== DnaJ subfamily A member (APZ42_031490) in Daphnia magna [A0A0P4YEE9] ==

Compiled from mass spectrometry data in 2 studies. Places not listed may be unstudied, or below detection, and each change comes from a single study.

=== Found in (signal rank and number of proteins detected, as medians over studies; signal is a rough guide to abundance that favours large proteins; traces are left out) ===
  gut	rank 1100 of 5000 (1 study)
  whole body	rank 1400 of 4400 (1 study)
  whole organism	rank 1000 of 2300 (1 study)